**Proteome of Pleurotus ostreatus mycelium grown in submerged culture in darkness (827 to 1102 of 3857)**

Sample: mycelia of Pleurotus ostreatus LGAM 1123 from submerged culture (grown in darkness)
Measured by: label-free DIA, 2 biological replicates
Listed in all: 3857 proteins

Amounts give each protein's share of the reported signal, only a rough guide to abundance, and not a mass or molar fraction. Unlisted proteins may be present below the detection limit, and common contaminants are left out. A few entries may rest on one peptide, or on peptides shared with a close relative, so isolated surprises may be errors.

827. AAA domain-containing protein (PLEOSDRAFT_1066016) [0.015%]
828. tRNA pseudouridine(55) synthase (PLEOSDRAFT_185692) [0.015%]
829. CULLIN_2 domain-containing protein (PLEOSDRAFT_1058212) [0.015%]
830. F-box domain-containing protein (PLEOSDRAFT_1046088) [0.015%]
831. JAB_MPN domain-containing protein (PLEOSDRAFT_1094156) [0.015%]
832. Ras GEF (PLEOSDRAFT_1077955) [0.015%]
833. Serine/threonine-protein phosphatase (PLEOSDRAFT_1067551) [0.015%]
834. Signal recognition particle subunit SRP14 (PLEOSDRAFT_1063396) [0.015%]
835. Dipeptidyl-peptidase V (PLEOSDRAFT_1066677) [0.015%]
836. Arginine--tRNA ligase (PLEOSDRAFT_1053009) [0.015%]
837. Glutathione reductase (PLEOSDRAFT_1052717) [0.015%]
838. Alanine transaminase (PLEOSDRAFT_1032546) [0.015%]
839. Plant-expansin-like protein (PLEOSDRAFT_1045423) [0.015%]
840. Complex1_LYR_dom domain-containing protein (PLEOSDRAFT_1060521) [0.015%]
841. DOPA 4,5-dioxygenase (PLEOSDRAFT_1088041) [0.015%]
842. NAD(P)-binding protein (PLEOSDRAFT_172208) [0.015%]
843. Macrofage activating glycoprotein (PLEOSDRAFT_1050656) [0.015%]
844. Calcium-transporting ATPase (PLEOSDRAFT_1061214) [0.015%]
845. Nop domain-containing protein (PLEOSDRAFT_27673) [0.015%]
846. Vacuolar protein sorting-associated protein 45 (PLEOSDRAFT_1057855) [0.014%]
847. Amidohydro_3 domain-containing protein (PLEOSDRAFT_1041848) [0.014%]
848. AhpC/TSA antioxidant enzyme-domain-containing protein (PLEOSDRAFT_1112867) [0.014%]
849. Coatomer subunit epsilon (PLEOSDRAFT_1043309) [0.014%]
850. Protein kinase domain-containing protein (PLEOSDRAFT_1022856) [0.014%]
851. DnaJ_C domain-containing protein (PLEOSDRAFT_1067221) [0.014%]
852. Pyruvate carboxyltransferase domain-containing protein (PLEOSDRAFT_1110544) [0.014%]
853. Peptidyl-prolyl cis-trans isomerase (PLEOSDRAFT_1090284) [0.014%]
854. Mitochondrial carrier (PLEOSDRAFT_1056786) [0.014%]
855. Guanylate kinase (PLEOSDRAFT_40394) [0.014%]
856. AB hydrolase-1 domain-containing protein (PLEOSDRAFT_1021872) [0.014%]
857. UBC core domain-containing protein (PLEOSDRAFT_1088650) [0.014%]
858. Tautomerase/MIF (PLEOSDRAFT_21661) [0.014%]
859. Kinesin motor domain-containing protein (PLEOSDRAFT_1052173) [0.014%]
860. Lupus La protein (PLEOSDRAFT_1059064) [0.014%]
861. Coatomer subunit gamma (PLEOSDRAFT_1092500) [0.014%]
862. Uncharacterized protein (PLEOSDRAFT_1109307) [0.014%]
863. CTP synthase (PLEOSDRAFT_1113928) [0.014%]
864. 26S proteasome regulatory subunit RPN2 (PLEOSDRAFT_1111576) [0.014%]
865. Non-specific serine/threonine protein kinase (PLEOSDRAFT_1111729) [0.014%]
866. Lon protease homolog (PLEOSDRAFT_1048574) [0.014%]
867. ATP-dependent RNA helicase DBP2 (PLEOSDRAFT_1089950) [0.014%]
868. DUF2470 domain-containing protein (PLEOSDRAFT_1060238) [0.014%]
869. Rhodanese-like protein (PLEOSDRAFT_1101559) [0.014%]
870. AMP-binding domain-containing protein (PLEOSDRAFT_37195) [0.014%]
871. Mitochondrial carrier (PLEOSDRAFT_1108207) [0.014%]
872. Het-C-domain-containing protein (PLEOSDRAFT_1053107) [0.014%]
873. RNA-directed RNA polymerase (PLEOSDRAFT_1112562) [0.014%]
874. Actin-related protein 2/3 complex subunit (PLEOSDRAFT_1061014) [0.014%]
875. Prenylcys_lyase domain-containing protein (PLEOSDRAFT_1111305) [0.014%]
876. ADF-H domain-containing protein (PLEOSDRAFT_1099406) [0.014%]
877. Glucosamine 6-phosphate N-acetyltransferase (PLEOSDRAFT_1068271) [0.014%]
878. Acireductone dioxygenase (ADI1) [0.014%]
879. Pre-mRNA-processing factor 19 (PLEOSDRAFT_1035913) [0.014%]
880. PKS_ER domain-containing protein (PLEOSDRAFT_1052657) [0.014%]
881. Survival factor 1 (PLEOSDRAFT_1067519) [0.014%]
882. Glycoside hydrolase family 125 protein (PLEOSDRAFT_27674) [0.014%]
883. Sm protein F (PLEOSDRAFT_1055083) [0.014%]
884. DJ-1_PfpI domain-containing protein (PLEOSDRAFT_1088081) [0.014%]
885. Allantoinase (PLEOSDRAFT_1042544) [0.014%]
886. EF-hand (PLEOSDRAFT_1071507) [0.014%]
887. L-type lectin-like domain-containing protein (PLEOSDRAFT_1065603) [0.014%]
888. Secreted protein (PLEOSDRAFT_1112828) [0.014%]
889. NADH-ubiquinone oxidoreductase subunit (PLEOSDRAFT_1055514) [0.014%]
890. Importin N-terminal domain-containing protein (PLEOSDRAFT_1092354) [0.014%]
891. ClpP/crotonase (PLEOSDRAFT_1094321) [0.014%]
892. Sphingolipid long chain base-responsive protein PIL1 (PLEOSDRAFT_1101731) [0.014%]
893. Phospholipase (PLEOSDRAFT_1114733) [0.014%]
894. Cytoplasmic protein (PLEOSDRAFT_1073873) [0.014%]
895. Dipeptidyl peptidase 3 (PLEOSDRAFT_1091412) [0.014%]
896. Peptide transporter PTR2B (PLEOSDRAFT_1093149) [0.014%]
897. NUXM, NADH-ubiquinone oxidoreductase 21 kDa subunit (PLEOSDRAFT_1057496) [0.014%]
898. Thioredoxin domain-containing protein (PLEOSDRAFT_1068888) [0.014%]
899. PALP domain-containing protein (PLEOSDRAFT_1093381) [0.014%]
900. ARM repeat-containing protein (PLEOSDRAFT_1056790) [0.014%]
901. NADH-ubiquinone oxidoreductase B15 subunit (PLEOSDRAFT_152737) [0.014%]
902. PPM-type phosphatase domain-containing protein (PLEOSDRAFT_40905) [0.014%]
903. 39kDa subunit of NDUFA9, NADH ubiquinone oxidoreductase (NDUFA9) [0.014%]
904. Aldo_ket_red domain-containing protein (PLEOSDRAFT_34588) [0.014%]
905. SSCRP protein (PLEOSDRAFT_1089990) [0.013%]
906. G10 protein (PLEOSDRAFT_1055599) [0.013%]
907. Oxidoreductase family protein (PLEOSDRAFT_1091124) [0.013%]
908. Ribose-phosphate diphosphokinase (PLEOSDRAFT_1088543) [0.013%]
909. Fibronectin type-III domain-containing protein (PLEOSDRAFT_1013952) [0.013%]
910. Eukaryotic type KH-domain (KH-domain type I) (PLEOSDRAFT_60755) [0.013%]
911. Asparagine--tRNA ligase (PLEOSDRAFT_1042472) [0.013%]
912. LCCL domain-containing protein (PLEOSDRAFT_1054079) [0.013%]
913. Importin N-terminal domain-containing protein (PLEOSDRAFT_1113527) [0.013%]
914. Zn-dependent exopeptidase (PLEOSDRAFT_157203) [0.013%]
915. Methyltransf_25 domain-containing protein (PLEOSDRAFT_1089362) [0.013%]
916. Phosphoglycerate dehydrogenase (PLEOSDRAFT_166222) [0.013%]
917. DUF1688-domain-containing protein (PLEOSDRAFT_1049340) [0.013%]
918. Thioredoxin domain-containing protein (PLEOSDRAFT_40885) [0.013%]
919. Alpha,alpha-trehalose-phosphate synthase (UDP-forming) (PLEOSDRAFT_1090402) [0.013%]
920. Peptide-methionine (R)-S-oxide reductase (PLEOSDRAFT_1043291) [0.013%]
921. Pre-mRNA splicing helicase (PLEOSDRAFT_1114671) [0.013%]
922. Ubiquitin-like domain-containing protein (PLEOSDRAFT_1091072) [0.013%]
923. Glucoamylase (PLEOSDRAFT_29106) [0.013%]
924. NIPSNAP domain-containing protein (PLEOSDRAFT_1036108) [0.013%]
925. PKS_ER domain-containing protein (PLEOSDRAFT_1099549) [0.013%]
926. Het-C-domain-containing protein (PLEOSDRAFT_1111739) [0.013%]
927. Dolichyl-diphosphooligosaccharide--protein glycotransferase (PLEOSDRAFT_1077381) [0.013%]
928. Thioredoxin domain-containing protein (PLEOSDRAFT_1102085) [0.013%]
929. EF-hand domain-containing protein (PLEOSDRAFT_1111711) [0.013%]
930. RanBD1 domain-containing protein (PLEOSDRAFT_1065864) [0.013%]
931. Aspartate-semialdehyde dehydrogenase (PLEOSDRAFT_1039266) [0.013%]
932. FAD-binding PCMH-type domain-containing protein (PLEOSDRAFT_171925) [0.013%]
933. Chitin deacetylase (PLEOSDRAFT_1113735) [0.013%]
934. Ser-Thr-rich glycosyl-phosphatidyl-inositol-anchored membrane family-domain-containing protein (PLEOSDRAFT_1094527) [0.013%]
935. Metallo-dependent phosphatase (PLEOSDRAFT_1032941) [0.013%]
936. Late embryogenesis abundant protein (PLEOSDRAFT_1093456) [0.013%]
937. Malic enzyme (PLEOSDRAFT_1035364) [0.013%]
938. Tr-type G domain-containing protein (PLEOSDRAFT_1102276) [0.013%]
939. Nicotinate-nucleotide pyrophosphorylase [carboxylating] (PLEOSDRAFT_1092990) [0.013%]
940. Mitochondrial large subunit ribosomal protein-domain-containing protein (PLEOSDRAFT_1031833) [0.013%]
941. Acetoin reductase family protein (PLEOSDRAFT_162527) [0.013%]
942. Hydantoinase_B domain-containing protein (PLEOSDRAFT_1059472) [0.013%]
943. P-loop containing nucleoside triphosphate hydrolase protein (PLEOSDRAFT_1010465) [0.013%]
944. RuvB-like helicase (PLEOSDRAFT_173292) [0.013%]
945. Metalloprotease (PLEOSDRAFT_1092788) [0.013%]
946. 5-oxoprolinase (PLEOSDRAFT_1033289) [0.013%]
947. Gamma-glutamyltranspeptidase (PLEOSDRAFT_1037212) [0.013%]
948. Lectin (PLEOSDRAFT_159618) [0.013%]
949. Thioesterase family protein (PLEOSDRAFT_1048928) [0.013%]
950. Trehalase (PLEOSDRAFT_1113902) [0.013%]
951. Mitochondrial carrier (PLEOSDRAFT_1090865) [0.012%]
952. ADP-ribosylation factor 6 (PLEOSDRAFT_1089490) [0.012%]
953. Sm domain-containing protein (PLEOSDRAFT_1068235) [0.012%]
954. DUF4140 domain-containing protein (PLEOSDRAFT_1065363) [0.012%]
955. Thioredoxin-like_fold domain-containing protein (PLEOSDRAFT_1089194) [0.012%]
956. Mitogen-activated protein kinase (PLEOSDRAFT_1088119) [0.012%]
957. Protein kinase domain-containing protein (PLEOSDRAFT_1065076) [0.012%]
958. Ser-Thr-rich glycosyl-phosphatidyl-inositol-anchored membrane family-domain-containing protein (PLEOSDRAFT_1066640) [0.012%]
959. Myosin-2 (PLEOSDRAFT_48117) [0.012%]
960. SIN1-domain-containing protein (PLEOSDRAFT_177264) [0.012%]
961. Pre-mRNA-splicing factor RSE1 (PLEOSDRAFT_1104142) [0.012%]
962. Vacuolar protein sorting/targeting protein 10 (PLEOSDRAFT_1065770) [0.012%]
963. PCI domain-containing protein (PLEOSDRAFT_1054135) [0.012%]
964. Mitochondrial pyruvate carrier (PLEOSDRAFT_49482) [0.012%]
965. RuvB-like helicase (PLEOSDRAFT_1037837) [0.012%]
966. Ornithine carbamoyltransferase (PLEOSDRAFT_49024) [0.012%]
967. Pentafunctional AROM polypeptide (PLEOSDRAFT_1079458) [0.012%]
968. Mitochondrial fission 1 protein (PLEOSDRAFT_1077621) [0.012%]
969. DLH domain-containing protein (PLEOSDRAFT_1105627) [0.012%]
970. NAD(P)-binding protein (PLEOSDRAFT_1033771) [0.012%]
971. Ribosomal protein L23-domain-containing protein (PLEOSDRAFT_1043921) [0.012%]
972. Guanine nucleotide-binding protein subunit alpha (PLEOSDRAFT_1064641) [0.012%]
973. Isopentenyl-diphosphate Delta-isomerase (PLEOSDRAFT_1092315) [0.012%]
974. Lipase_3 domain-containing protein (PLEOSDRAFT_1044280) [0.012%]
975. Ras-domain-containing protein (PLEOSDRAFT_1062649) [0.012%]
976. 3Beta_HSD domain-containing protein (PLEOSDRAFT_1066861) [0.012%]
977. Ferroxidase (PLEOSDRAFT_1095974) [0.012%]
978. Pyr_redox_2 domain-containing protein (PLEOSDRAFT_1050631) [0.012%]
979. Deoxyuridine 5'-triphosphate nucleotidohydrolase (PLEOSDRAFT_1103085) [0.012%]
980. Glycylpeptide N-tetradecanoyltransferase (PLEOSDRAFT_1091508) [0.012%]
981. Mitofilin (PLEOSDRAFT_1045884) [0.012%]
982. L51_S25_CI-B8 domain-containing protein (PLEOSDRAFT_1092050) [0.012%]
983. Cytochrome P450 (PLEOSDRAFT_1050957) [0.012%]
984. MBOAT-domain-containing protein (PLEOSDRAFT_1040003) [0.012%]
985. ANAPC4_WD40 domain-containing protein (PLEOSDRAFT_1046880) [0.012%]
986. P-loop containing nucleoside triphosphate hydrolase protein (PLEOSDRAFT_1097506) [0.012%]
987. Metal ion binding (PLEOSDRAFT_1113782) [0.012%]
988. ANAPC4_WD40 domain-containing protein (PLEOSDRAFT_1091941) [0.012%]
989. PKS_ER domain-containing protein (PLEOSDRAFT_1063268) [0.012%]
990. Iso_dh domain-containing protein (PLEOSDRAFT_1038313) [0.012%]
991. Aldo_ket_red domain-containing protein (PLEOSDRAFT_1068439) [0.012%]
992. Eukaryotic translation initiation factor 3 subunit L (PLEOSDRAFT_1059518) [0.012%]
993. Glycoside hydrolase family 15 protein (PLEOSDRAFT_1074639) [0.012%]
994. Tricalbin (PLEOSDRAFT_1111325) [0.012%]
995. Mitochondrial import inner membrane translocase subunit TIM44 (PLEOSDRAFT_1077825) [0.012%]
996. Vesicular-fusion protein SEC17 (PLEOSDRAFT_1054002) [0.012%]
997. Transket_pyr domain-containing protein (PLEOSDRAFT_1053021) [0.012%]
998. Glutathione S-transferase (PLEOSDRAFT_1055238) [0.012%]
999. Aldo_ket_red domain-containing protein (PLEOSDRAFT_1087819) [0.012%]
1000. Alpha-galactosidase (PLEOSDRAFT_1088219) [0.012%]
1001. Lactamase_B domain-containing protein (PLEOSDRAFT_1036765) [0.012%]
1002. Peptidase S59 domain-containing protein (PLEOSDRAFT_1089208) [0.012%]
1003. Mitochondrial presequence protease (PLEOSDRAFT_1092255) [0.012%]
1004. Amidohydro-rel domain-containing protein (PLEOSDRAFT_28467) [0.012%]
1005. V-type proton ATPase subunit (PLEOSDRAFT_1113568) [0.012%]
1006. Peptide hydrolase (PLEOSDRAFT_1059702) [0.012%]
1007. FAD_binding_3 domain-containing protein (PLEOSDRAFT_1079235) [0.012%]
1008. DNA_mis_repair domain-containing protein (PLEOSDRAFT_53109) [0.012%]
1009. Cytochrome P450 (PLEOSDRAFT_1065469) [0.012%]
1010. Cerato-platanin (PLEOSDRAFT_1081025) [0.012%]
1011. Cyclin-dependent kinases regulatory subunit (PLEOSDRAFT_1069313) [0.011%]
1012. MPN domain-containing protein (PLEOSDRAFT_1088499) [0.011%]
1013. Glycoside hydrolase family 16 protein (PLEOSDRAFT_1079606) [0.011%]
1014. NMO domain-containing protein (PLEOSDRAFT_1066840) [0.011%]
1015. MPN domain-containing protein (PLEOSDRAFT_1039215) [0.011%]
1016. Glycoside hydrolase family 13 protein (PLEOSDRAFT_61816) [0.011%]
1017. TPR_REGION domain-containing protein (PLEOSDRAFT_1043035) [0.011%]
1018. W2 domain-containing protein (PLEOSDRAFT_39703) [0.011%]
1019. Lactoylglutathione lyase (PLEOSDRAFT_1112538) [0.011%]
1020. DUF1681 domain-containing protein (PLEOSDRAFT_1061041) [0.011%]
1021. Cytochrome b5 heme-binding domain-containing protein (PLEOSDRAFT_1047612) [0.011%]
1022. Succinate dehydrogenase [ubiquinone] flavoprotein subunit, mitochondrial (PLEOSDRAFT_1073227) [0.011%]
1023. DNA replication licensing factor MCM2 (PLEOSDRAFT_1093484) [0.011%]
1024. DUF1479-domain-containing protein (PLEOSDRAFT_1065683) [0.011%]
1025. Ribonucleoside-diphosphate reductase (PLEOSDRAFT_1056476) [0.011%]
1026. WD_REPEATS_REGION domain-containing protein (PLEOSDRAFT_1061328) [0.011%]
1027. Orotate phosphoribosyltransferase (PLEOSDRAFT_1049922) [0.011%]
1028. Phosphomevalonate kinase (PLEOSDRAFT_1041023) [0.011%]
1029. Transmembrane protein (PLEOSDRAFT_1088781) [0.011%]
1030. GDP-mannose 4,6-dehydratase (PLEOSDRAFT_1073309) [0.011%]
1031. Cation_ATPase_N domain-containing protein (PLEOSDRAFT_1092650) [0.011%]
1032. DUF402 domain-containing protein (PLEOSDRAFT_1096488) [0.011%]
1033. UBC core domain-containing protein (PLEOSDRAFT_1053527) [0.011%]
1034. GMC_OxRdtase_N domain-containing protein (PLEOSDRAFT_50038) [0.011%]
1035. Peptidase M20 domain-containing protein 2 (PLEOSDRAFT_60887) [0.011%]
1036. 50S ribosomal protein L27 (PLEOSDRAFT_1091494) [0.011%]
1037. RNA-binding domain-containing protein (PLEOSDRAFT_1075548) [0.011%]
1038. J domain-containing protein (PLEOSDRAFT_1054807) [0.011%]
1039. ClpP/crotonase (PLEOSDRAFT_162749) [0.011%]
1040. RNA-binding domain-containing protein (PLEOSDRAFT_1091824) [0.011%]
1041. Eukaryotic translation initiation factor 3 subunit A (TIF32) [0.011%]
1042. Carboxypeptidase (PLEOSDRAFT_1110818) [0.011%]
1043. Eukaryotic translation initiation factor 3 subunit F (PLEOSDRAFT_50479) [0.011%]
1044. Putative GMC-oxidase (PLEOSDRAFT_1098832) [0.011%]
1045. Glycine cleavage system P protein (PLEOSDRAFT_1063015) [0.011%]
1046. Pdp3-interacting factor 1 (PLEOSDRAFT_1074231) [0.011%]
1047. NADH-cytochrome b5 reductase (PLEOSDRAFT_1070193) [0.011%]
1048. Glyco_hydro_63 domain-containing protein (PLEOSDRAFT_1056050) [0.011%]
1049. Formyltetrahydrofolate synthetase (PLEOSDRAFT_1073569) [0.011%]
1050. Glycoside hydrolase family 16 protein (PLEOSDRAFT_1053341) [0.011%]
1051. CUE domain-containing protein (PLEOSDRAFT_1114245) [0.011%]
1052. GMC oxidoreductase (PLEOSDRAFT_1108467) [0.011%]
1053. Cytochrome P450 (PLEOSDRAFT_1067716) [0.011%]
1054. Mitochondrial carrier (PLEOSDRAFT_157679) [0.011%]
1055. DJ-1_PfpI domain-containing protein (PLEOSDRAFT_1087613) [0.011%]
1056. NADH-ubiquinone oxidoreductase B12 subunit (PLEOSDRAFT_1071425) [0.011%]
1057. Very-long-chain 3-oxoacyl-CoA reductase (PLEOSDRAFT_50927) [0.011%]
1058. PKS_ER domain-containing protein (PLEOSDRAFT_1109146) [0.011%]
1059. ER-derived vesicles protein ERV14 (PLEOSDRAFT_1066914) [0.011%]
1060. MICOS complex subunit MIC60 (PLEOSDRAFT_1058689) [0.011%]
1061. Plant-expansin-like protein (PLEOSDRAFT_1096037) [0.011%]
1062. Pyr_redox_2 domain-containing protein (PLEOSDRAFT_1037806) [0.011%]
1063. Aldehyde dehydrogenase (PLEOSDRAFT_1081184) [0.011%]
1064. Precorrin-2 dehydrogenase (PLEOSDRAFT_1033244) [0.011%]
1065. Mannan endo-1,4-beta-mannosidase (PLEOSDRAFT_1060958) [0.011%]
1066. ECH_2 domain-containing protein (PLEOSDRAFT_1095408) [0.011%]
1067. Zn(2)-C6 fungal-type domain-containing protein (PLEOSDRAFT_41112) [0.011%]
1068. CHCH domain-containing protein (PLEOSDRAFT_1088171) [0.011%]
1069. Alcohol oxidase (PLEOSDRAFT_172616) [0.011%]
1070. NAD(P)-binding protein (PLEOSDRAFT_1069103) [0.011%]
1071. SURF4-domain-containing protein (PLEOSDRAFT_1114565) [0.011%]
1072. Isochorismatase domain-containing protein (PLEOSDRAFT_1055245) [0.011%]
1073. Uncharacterized protein (PLEOSDRAFT_1108667) [0.011%]
1074. Cell division control protein 42 homolog (PLEOSDRAFT_1110796) [0.011%]
1075. Importin N-terminal domain-containing protein (PLEOSDRAFT_1068054) [0.01%]
1076. H/ACA ribonucleoprotein complex subunit (PLEOSDRAFT_1078632) [0.01%]
1077. Mitochondrial carrier (PLEOSDRAFT_1063075) [0.01%]
1078. Clathrin light chain (PLEOSDRAFT_1056755) [0.01%]
1079. Protein phosphatase 1 regulatory subunit 7 (PLEOSDRAFT_52368) [0.01%]
1080. Coatomer subunit delta (PLEOSDRAFT_172640) [0.01%]
1081. LsmAD domain-containing protein (PLEOSDRAFT_1090484) [0.01%]
1082. PRA1 family protein (PLEOSDRAFT_1089438) [0.01%]
1083. Cysteine desulfurase (PLEOSDRAFT_1034127) [0.01%]
1084. Mitogen-activated protein kinase (PLEOSDRAFT_38836) [0.01%]
1085. DNase I-like protein (PLEOSDRAFT_1033460) [0.01%]
1086. UBC core domain-containing protein (PLEOSDRAFT_1090606) [0.01%]
1087. FAS1 domain-containing protein (PLEOSDRAFT_1092386) [0.01%]
1088. Imidazoleglycerol-phosphate dehydratase (PLEOSDRAFT_1033198) [0.01%]
1089. Nudix hydrolase domain-containing protein (PLEOSDRAFT_1061584) [0.01%]
1090. Phosphoenolpyruvate carboxykinase (PLEOSDRAFT_1089539) [0.01%]
1091. Cytochrome P450 (PLEOSDRAFT_175456) [0.01%]
1092. SER_THR_PHOSPHATASE domain-containing protein (PLEOSDRAFT_1089449) [0.01%]
1093. Vigilin (PLEOSDRAFT_1062572) [0.01%]
1094. Eukaryotic translation initiation factor 3 subunit G (TIF35) [0.01%]
1095. RNA_lig_T4_1 domain-containing protein (PLEOSDRAFT_162531) [0.01%]
1096. Retinal short-chain dehydrogenase/reductase (PLEOSDRAFT_1089149) [0.01%]
1097. GST C-terminal domain-containing protein (PLEOSDRAFT_48940) [0.01%]
1098. Vacuolar protein-sorting-associated protein 46 (PLEOSDRAFT_1096632) [0.01%]
1099. Amino_oxidase domain-containing protein (PLEOSDRAFT_1064574) [0.01%]
1100. AB hydrolase-1 domain-containing protein (PLEOSDRAFT_1112954) [0.01%]
1101. Nucleolar GTP-binding protein 1 (PLEOSDRAFT_176449) [0.01%]
1102. Elongation factor 3 (PLEOSDRAFT_60644) [0.01%]